## Mus musculus Erap1, Endoplasmic reticulum aminopeptidase 1 (entries 1 to 183 of 366)

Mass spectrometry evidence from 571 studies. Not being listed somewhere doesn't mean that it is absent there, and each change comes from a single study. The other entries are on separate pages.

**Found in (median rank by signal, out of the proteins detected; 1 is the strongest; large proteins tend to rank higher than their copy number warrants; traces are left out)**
T-cell blasts — rank 150 of 4100 (1 study)
lymph node T cells — rank 320 of 7000 (1 study)
N9 microglia — rank 360 of 6300 (1 study)
liver endothelial cells — rank 300 of 4100 (1 study)
colon epithelium (Mus musculus with Citrobacter rodentium) — rank 390 of 6300 (1 study)
liver sinusoidal endothelial cells — rank 460 of 6500 (1 study)
glomeruli — rank 570 of 9700 (1 study)
spinal cord macrophages — rank 580 of 8400 (1 study)
Th2 cells — rank 540 of 7200 (2 studies, 400 to 670)
dendritic cells — rank 150 of 560 (1 study)
MutuDC cells — rank 520 of 6400 (1 study)
naive CD8+ T cells — rank 460 of 4700 (2 studies, 400 to 520)
jejunum — rank 450 of 4500 (4 studies, 200 to 690)
colon epithelial cells — rank 470 of 4700 (5 studies, 420 to 2300)
cytotoxic T cells — rank 560 of 6600 (5 studies, 500 to 600)
activated B cells — rank 620 of 7800 (2 studies, 450 to 790)
small intestine epithelium — rank 490 of 4200 (2 studies, 400 to 580)
intestinal epithelial cells — rank 640 of 7300 (1 study)
AML cells — rank 570 of 5600 (1 study)
natural killer cells — rank 540 of 4600 (2 studies, 520 to 560)
small intestine — rank 580 of 5200 (3 studies, 460 to 930)
activated splenocytes — rank 590 of 5000 (1 study)
blood progenitor cells — rank 760 of 8300 (1 study)
CD8+ T cells — rank 680 of 6500 (15 studies, middle half 580 to 910)
hematopoietic stem cells — rank 600 of 5100 (2 studies, 580 to 630)
activated CD4+ T cells — rank 580 of 4600 (2 studies, 490 to 670)
spleen T cells — rank 500 of 3300 (1 study)
diaphragm — rank 670 of 6100 (1 study)
lineage-negative bone marrow cells — rank 550 of 4000 (1 study)
preosteoclasts — rank 650 of 5600 (1 study)
forebrain — rank 770 of 7600 (1 study)
thymus — rank 780 of 7800 (3 studies, 580 to 1200)
T cells — rank 630 of 5100 (4 studies, 410 to 920)
bone marrow-derived dendritic cells (Mus musculus with Murine coronavirus) — rank 500 of 2600 (1 study)
alveolar macrophages — rank 630 of 4000 (1 study)
proximal colon — rank 770 of 5900 (1 study)
seminal vesicle fluid — rank 230 of 530 (2 studies, 96 to 370)
peritoneal mast cells — rank 700 of 4700 (1 study)
CD4+ T cells — rank 800 of 6100 (9 studies, middle half 610 to 900)
spleen B cells — rank 820 of 5900 (2 studies, 800 to 840)
ML-1 cells — rank 900 of 7000 (1 study)
hepatocellular carcinoma tumor — rank 360 of 1100 (1 study)
feces (microbial community with Mus musculus) — rank 300 of 750 (1 study)
intestinal organoids — rank 740 of 4600 (3 studies, 170 to 1100)
distal colon — rank 860 of 6000 (1 study)
bone marrow monocytes — rank 710 of 4100 (1 study)
podocytes — rank 820 of 5500 (2 studies, 670 to 970)
cerebral microvessels — rank 540 of 2300 (1 study)
splenic red pulp macrophages — rank 900 of 6400 (1 study)
kidney glomerulus — rank 1100 of 8800 (1 study)
Hoxb8-FL cells — rank 580 of 2600 (1 study)
RAW264.7 cells — rank 820 of 5100 (4 studies, 730 to 1800)
peritoneal exudate cells — rank 790 of 4700 (1 study)
cortical thymic epithelial cells — rank 620 of 2900 (1 study)
ileum — rank 480 of 1600 (3 studies, 470 to 780)
Y1 cells — rank 700 of 3400 (1 study)
hepatocytes — rank 870 of 5300 (4 studies, 560 to 2200)
colon (Mus musculus with Citrobacter rodentium) — rank 840 of 4700 (1 study)
intestine — rank 960 of 6000 (4 studies, 240 to 1900)
spleen — rank 980 of 6300 (12 studies, middle half 700 to 1100)
alveolar type 2 cells — rank 760 of 3700 (1 study)
naive CD4+ T cells — rank 740 of 3500 (4 studies, 560 to 890)
blood basophils — rank 770 of 3700 (1 study)
glomerular endothelial cells — rank 820 of 4000 (1 study)
bone marrow-derived macrophages — rank 770 of 3600 (13 studies, middle half 680 to 1100)
cortical astrocytes — rank 1100 of 6500 (1 study)
NSC-34 cells — rank 1100 of 6300 (1 study)
blood serum — rank 390 of 840 (3 studies, 160 to 530)
Th17 cells — rank 910 of 4600 (2 studies, 310 to 1500)
hematopoietic progenitor cells — rank 1100 of 6600 (1 study)
colon — rank 790 of 3400 (11 studies, middle half 660 to 1100)
liver — rank 910 of 4500 (94 studies, middle half 680 to 1100)
peritoneal macrophages — rank 1100 of 6800 (1 study)
ileum (Mus musculus with Schistosoma mansoni) — rank 460 of 1100 (1 study)
bone marrow inflammatory monocytes — rank 1200 of 6700 (1 study)
skin fibroblasts — rank 1000 of 5400 (1 study)
bone marrow pro/pre-B cells — rank 920 of 4200 (1 study)
γδT17 cells — rank 1100 of 6100 (1 study)
blood plasma — rank 460 of 1000 (6 studies, 180 to 1500)
large intestine — rank 1300 of 7300 (1 study)
preMegE bone marrow progenitors — rank 960 of 4200 (1 study)
blood myeloid cells — rank 1200 of 6000 (1 study)
pericytes — rank 1100 of 5000 (1 study)
synovial fluid cells — rank 850 of 3100 (1 study)
hepatoma cells — rank 1400 of 8600 (1 study)
microglia — rank 1200 of 5600 (10 studies, middle half 900 to 1400)
subcutaneous adipose tissue — rank 1200 of 6200 (2 studies, 860 to 1600)
fetal liver HSPCs — rank 970 of 3800 (1 study)
pancreatic islets — rank 1200 of 5900 (5 studies, 610 to 1700)
cultured microglia — rank 1300 of 7000 (1 study)
LM3 cells — rank 1200 of 5800 (1 study)
MH22a cells — rank 1300 of 6300 (1 study)
RAW264.7 cells (Mus musculus with Streptococcus suis) — rank 850 of 2800 (1 study)
gonadal white adipocytes — rank 1400 of 7600 (1 study)
liver-recruited macrophages — rank 1100 of 4600 (1 study)
bone marrow — rank 1100 of 4400 (4 studies, 830 to 1600)
lung neutrophils — rank 1000 of 4000 (2 studies, 1000 to 1100)
bone marrow-derived dendritic cells — rank 890 of 2900 (2 studies, 560 to 1200)
adipose tissue — rank 1400 of 6500 (1 study)
Hoxb8-derived macrophages — rank 1200 of 5100 (2 studies, 930 to 1500)
astrocytes — rank 1400 of 6800 (2 studies, 1200 to 1700)
rectus femoris muscle — rank 890 of 2700 (1 study)
BV-2 cells — rank 1300 of 6000 (5 studies, 1200 to 2300)
preCFU-E bone marrow progenitors — rank 1200 of 4400 (1 study)
IMG microglial cells — rank 1500 of 7700 (2 studies)
dorsal root ganglion macrophages — rank 750 of 1900 (1 study)
spermatogonia — rank 1300 of 5900 (2 studies, 960 to 1700)
B cells — rank 1400 of 6000 (3 studies, 400 to 1600)
mesangial cells — rank 1000 of 3500 (1 study)
glomerulus — rank 1300 of 5100 (4 studies, 990 to 2800)
subcutaneous white adipose tissue — rank 1400 of 6100 (3 studies, 790 to 1600)
lung tumor — rank 1300 of 5000 (2 studies, 520 to 2000)
macrophages — rank 1300 of 5500 (2 studies, 880 to 1800)
lung — rank 1400 of 5700 (19 studies, middle half 980 to 1600)
J774A.1 cells — rank 1400 of 5900 (1 study)
gonadal adipose tissue — rank 1500 of 6400 (1 study)
brain endothelial cells — rank 1200 of 3700 (6 studies, 270 to 1800)
thoracic aorta — rank 1700 of 7900 (1 study)
lymph node fibroblastic reticular cells — rank 1000 of 2800 (1 study)
Paneth cells (Mus musculus with Salmonella enterica) — rank 1300 of 4600 (1 study)
colon tuft cells — rank 550 of 830 (1 study)
splenic CD4+ T cells — rank 790 of 1700 (1 study)
heart infarct border zone — rank 1000 of 2900 (1 study)
immortalized bone marrow-derived macrophages — rank 1400 of 5100 (3 studies, 910 to 2100)
ovary — rank 1600 of 6900 (2 studies, 1200 to 2100)
saliva — rank 1000 of 2700 (1 study)
Paneth cells — rank 1300 of 4600 (1 study)
primary hepatocytes — rank 1400 of 4900 (2 studies, 930 to 1800)
epididymal white adipose tissue — rank 1500 of 5500 (4 studies, 510 to 1600)
cardiomyocytes — rank 1300 of 3900 (2 studies, 1200 to 1300)
bone marrow neutrophils — rank 1300 of 4000 (3 studies, 1100 to 1500)
gonadal white adipose tissue — rank 650 of 1000 (1 study)
cecum — rank 1300 of 4200 (1 study)
fibroblasts — rank 1600 of 6400 (2 studies, 1300 to 2000)
visceral adipose tissue — rank 1600 of 6300 (2 studies, 980 to 2300)
leukemia stem cells — rank 1600 of 6100 (2 studies, 1300 to 1900)
colon secretory progenitor cells — rank 700 of 1100 (1 study)
type II pneumocytes — rank 840 of 1600 (1 study)
skeletal muscle fibers — rank 910 of 1800 (1 study)
colon absorptive progenitor cells — rank 860 of 1600 (1 study)
colon crypt stem cells — rank 870 of 1600 (1 study)
pre-B cells — rank 1200 of 3000 (2 studies, 840 to 1500)
Ba/F3 cells — rank 1500 of 4900 (3 studies, 1400 to 1800)
sperm — rank 1400 of 4200 (3 studies, 770 to 1600)
activated T cells — rank 1000 of 2300 (1 study)
back skin dermis — rank 960 of 1900 (1 study)
brown adipose tissue — rank 1500 of 4300 (11 studies, middle half 1100 to 1700)
BMA3.1A7 cells — rank 1700 of 5500 (1 study)
immortalized macrophages — rank 1300 of 3400 (2 studies, 1200 to 1500)
muscle — rank 1300 of 3500 (2 studies, 1300 to 1400)
reprogrammed hepatocytes — rank 1400 of 3800 (1 study)
small mesenteric artery — rank 750 of 1100 (1 study)
marginal zone B cells — rank 1600 of 4900 (1 study)
left atrium — rank 1700 of 5300 (2 studies, 1600 to 1800)
splenic marginal zone B cells — rank 1600 of 4900 (1 study)
heart left ventricle — rank 1600 of 4600 (4 studies, 1100 to 2000)
right atrium — rank 1700 of 5500 (2 studies, 1600 to 1800)
intestinal crypts — rank 1400 of 3800 (2 studies, 1300 to 1600)
colon enterocytes — rank 920 of 1500 (1 study)
pancreatic epithelial cells — rank 1700 of 5400 (1 study)
osteoclasts — rank 1400 of 3400 (1 study)
GT1-7 cells — rank 1500 of 3700 (1 study)
posterior presomitic mesoderm — rank 2100 of 7400 (1 study)
gastric epithelial cells — rank 1600 of 4400 (1 study)
NCU10K cells — rank 1500 of 3600 (1 study)
stomach — rank 2200 of 7700 (3 studies, 1700 to 2400)
bEnd.3 cells — rank 1800 of 5300 (2 studies, 1400 to 2200)
kidney — rank 1900 of 5500 (22 studies, middle half 1400 to 2300)
cecal submucosal edema — rank 1200 of 2100 (1 study)
MEF cells — rank 1800 of 5100 (1 study)
monocytic MDSCs — rank 1100 of 1900 (1 study)
Neuro-2a cells — rank 2100 of 6900 (3 studies, 2100 to 2400)
cortical cultures — rank 1700 of 4200 (1 study)
skeletal muscle — rank 1500 of 3500 (12 studies, middle half 1300 to 1800)
aorta — rank 1700 of 4400 (3 studies, 1700 to 1800)
forearm bone — rank 2100 of 6400 (1 study)
kidney medullary cells — rank 1700 of 4200 (1 study)
Hepa 1-6 cells — rank 2300 of 7800 (1 study)
testis — rank 2000 of 5500 (8 studies, middle half 1300 to 2900)
right ventricle — rank 1900 of 4900 (3 studies, 1700 to 2400)
anterior presomitic mesoderm — rank 2300 of 7500 (1 study)
bone marrow-derived macrophages (Mus musculus with Mycobacterium avium) — rank 1300 of 2100 (1 study)
Hoxb8 progenitor cells — rank 1900 of 4800 (1 study)